Ficolin-3 (FCN3), Homo sapiens

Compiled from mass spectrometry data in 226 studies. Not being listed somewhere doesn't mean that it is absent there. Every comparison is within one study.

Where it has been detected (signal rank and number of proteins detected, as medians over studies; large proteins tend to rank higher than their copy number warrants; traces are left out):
- intervertebral disc  rank 74 of 1400 (1 study)
- intervertebral disc (Homo sapiens with Mycobacterium tuberculosis)  rank 120 of 1400 (1 study)
- surgical drain fluid  rank 170 of 1700 (1 study)
- drain fluid  rank 170 of 1500 (1 study)
- exhaled breath condensate  rank 100 of 270 (1 study)
- blood  rank 210 of 950 (3 studies, 190 to 1800)
- synovial fluid  rank 140 of 400 (2 studies, 130 to 150)
- blood serum  rank 130 of 350 (28 studies, middle half 120 to 150)
- blood plasma  rank 130 of 330 (69 studies, middle half 120 to 150)
- exhaled breath condensate (Homo sapiens with Mycobacterium tuberculosis)  rank 130 of 240 (1 study)
- follicular fluid  rank 280 of 980 (1 study)
- gingival crevicular fluid (Homo sapiens with microbial community)  rank 460 of 2500 (1 study)
- mural thrombus  rank 390 of 1700 (1 study)
- seroma fluid  rank 140 of 210 (1 study)
- blood plasma (Homo sapiens with Severe acute respiratory syndrome coronavirus 2)  rank 170 of 290 (1 study)
- wound fluid  rank 290 of 750 (1 study)
- dermal interstitial fluid  rank 250 of 480 (1 study)
- nasal secretions  rank 550 of 1400 (1 study)
- gingival crevicular fluid  rank 440 of 880 (1 study)
- femoral artery  rank 950 of 3600 (1 study)
- bronchoalveolar lavage fluid  rank 710 of 1900 (4 studies, 260 to 1700)
- carotid atherosclerotic plaque  rank 1100 of 4400 (1 study)
- lymph node perfusate  rank 680 of 1500 (1 study)
- sonicate fluid  rank 780 of 1900 (2 studies, 640 to 930)
- NP/inner annulus fibrosus  rank 600 of 990 (1 study)
- nucleus pulposus  rank 550 of 830 (1 study)
- inner annulus fibrosus  rank 610 of 970 (1 study)
- aortic valve  rank 1300 of 3800 (1 study)
- bile  rank 980 of 2000 (2 studies, 730 to 1200)
- feces (microbial community with Homo sapiens)  rank 870 of 1600 (1 study)
- outer annulus fibrosus  rank 910 of 1500 (1 study)
- thrombus  rank 1200 of 2300 (1 study)
- platelets  rank 1500 of 3300 (2 studies, 1300 to 1600)
- skull  rank 1600 of 3300 (1 study)
- lung  rank 2500 of 7300 (4 studies, 1900 to 3800)
- breast  rank 2600 of 7300 (1 study)
- colon  rank 2000 of 4400 (2 studies, 770 to 3300)
- carotid artery  rank 1500 of 2200 (1 study)
- tear fluid  rank 1800 of 3200 (2 studies, 1600 to 2000)
- ECRF24 cells  rank 1800 of 3300 (1 study)
- mitral valve  rank 1800 of 3000 (1 study)
- synovial membrane  rank 2800 of 7000 (1 study)
- olfactory mucosa  rank 2200 of 3300 (1 study)
- liver  rank 2700 of 5000 (10 studies, middle half 2500 to 3100)
- skin  rank 2300 of 3400 (3 studies, 2000 to 3100)
- pancreatic stroma  rank 2900 of 5300 (1 study)
- myocardium  rank 3100 of 6000 (1 study)
- skull bone marrow  rank 2700 of 4300 (1 study)
- thoracic aorta  rank 3400 of 6800 (1 study)
- ovarian tumor  rank 4100 of 8900 (1 study)
- brain  rank 3700 of 6300 (1 study)
- pleura  rank 3600 of 5500 (1 study)
- melanoma  rank 3800 of 6100 (2 studies, 2900 to 4700)
- liver metastasis  rank 4200 of 7000 (1 study)
- liver sinusoidal endothelial cells  rank 4100 of 6800 (1 study)
- metastatic pancreatic ductal adenocarcinoma tumor  rank 4200 of 7000 (1 study)
- pancreatic tumor  rank 4900 of 8200 (2 studies, 4500 to 5200)
- head and neck squamous cell carcinoma tumor  rank 6000 of 9200 (1 study)
- colorectal tumor  rank 6500 of 10000 (1 study)

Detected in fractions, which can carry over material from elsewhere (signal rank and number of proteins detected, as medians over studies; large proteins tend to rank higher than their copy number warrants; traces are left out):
- blood plasma, extracellular vesicles (Homo sapiens with Mycobacterium tuberculosis)  rank 15 of 140 (1 study)
- blood plasma, extracellular vesicles  rank 57 of 740 (11 studies, middle half 25 to 170)
- blood plasma, depleted of abundant proteins  rank 75 of 640 (26 studies, middle half 64 to 95)
- blood serum, depleted of abundant proteins  rank 87 of 620 (11 studies, middle half 70 to 97)
- blood plasma, depleted of abundant proteins (Homo sapiens with Salmonella enterica)  rank 66 of 350 (1 study)
- hemodialysis filter membrane eluate, eluate  rank 120 of 1000 (1 study)
- blood, depleted of abundant proteins  rank 140 of 710 (1 study)
- adipocytes, extracellular vesicles  rank 190 of 920 (1 study)
- ascites, extracellular vesicles  rank 290 of 1500 (1 study)
- bone marrow, extracellular vesicles  rank 230 of 950 (1 study)
- lung, extracellular vesicles  rank 480 of 1800 (1 study)

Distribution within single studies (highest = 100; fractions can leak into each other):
- fractions of blood plasma: extracellular vesicles 100, depleted of abundant proteins 18, whole 4

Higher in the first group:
- blood plasma proteins enriched on silica beads from COVID-19 patients; acute-phase COVID-19 vs recovery phase: 4.1× (n=16)
- Top14 abundant-protein-depleted blood plasma from adult humans; COVID-19 pneumonia vs healthy donors: 1.6× (n=10)
- extracellular vesicles isolated from human blood plasma; severe vs mild COVID-19: 3.3× (n=8)
- cerebrospinal fluid from human patients; subarachnoid hemorrhage vs control: 3.1× (n=4)
- infrarenal abdominal aorta tissue from human adults; aneurysm tissue without thrombus vs control aorta: 3.8× (n=5)
- full-thickness skin biopsies from leg wounds of healthy older adults; 2 days after wounding vs 1 day after wounding: 1.4× (n=14)
- full-thickness skin biopsies from leg wounds of healthy older adults; 7 days after wounding vs 1 day after wounding: 1.6× (n=14)
- urine of people in living kidney transplantation; recipients 4 weeks after transplantation vs donors before transplantation: 3.9× (n=23)
- tissue-engineered human veins; reconditioning with whole blood vs decellularized: 3.4× (n=15)

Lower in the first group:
- adrenal gland tissue from children; adrenocortical tumour vs normal adrenal tissue: 1.5× (n=32)
- size-exclusion-isolated exosomes from blood plasma of adult humans; anti-tuberculosis treated pulmonary TB vs untreated pulmonary TB: 10× (n=3)
- blood plasma of adult humans depleted of 14 abundant proteins; dilated cardiomyopathy vs healthy controls: 1.8× (n=25)
- surgically resected breast tissue from patients with triple-negative breast cancer; triple-negative breast tumor vs matched adjacent non-tumor tissue: 5.1× (n=9)
- colon tissue from colorectal cancer patients; colorectal cancer tumor vs adjacent normal tissue: 1.8× (n=45)
- liver tissue from patients with hepatocellular carcinoma; hepatocellular carcinoma tumor vs adjacent non-tumor tissue: 2.7× (n=124)
- formalin-fixed paraffin-embedded liver tissue from patients with hepatocellular carcinoma; lymphocyte-rich hepatocellular carcinoma vs adjacent normal tissue: 2.1× (n=13)
- immune cell-depleted cell pellets (tumor, hepatocyte and stromal cells) from liver tissue of patients with hepatocellular carcinoma; hepatocellular carcinoma tumor vs adjacent non-tumorous liver: 3.6× (n=29)
- lung tissue of non-small cell lung cancer patients; lung tumor vs normal tumor-adjacent tissue: 3.5× (n=25)
- vastus lateralis skeletal muscle of adult men; long-term endurance training vs untrained, in men: 1.7× (n=9)
- skin tape strips from adults with moderate-to-severe atopic dermatitis, abrocitinib arm; abrocitinib 4 weeks vs before treatment, lesional skin: 3.1× (n=11)

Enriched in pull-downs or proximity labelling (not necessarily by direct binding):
- streptavidin-bead pull-downs from pooled human blood plasma; OxPAPC liposome pull-down vs PAPC liposome pull-down, CHAPS eluate: 2.5× (n=3)
- Strep-Tactin pull-downs from pooled human blood plasma; streptolysin O pull-down vs GFP alone, plasma diluted to 50%: quantified only in SLO 50% (n=3, technical repeats)
- Strep-Tactin pull-downs from pooled human blood plasma; C5a peptidase pull-down vs GFP alone, plasma diluted to 50%: quantified only in C5AP 50% (n=3, technical repeats)

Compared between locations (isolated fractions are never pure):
- Homo sapiens ascites; EV-rich SEC fraction vs bulk protein SEC fraction: 4× lower (n=12)
- Homo sapiens blood serum; polymeric IgA1 fraction vs monomeric IgA1 fraction: 6.8× higher (n=9)
- Homo sapiens cerebrospinal fluid; extracellular vesicles vs input CSF: 11× higher (n=2, technical repeats)
- Homo sapiens extracellular vesicles; cerebrospinal fluid vs blood plasma, medulloblastoma patients: 9.2× lower (n=3)
- Homo sapiens; synovial fluid vs blood plasma: 1.6× lower (n=9)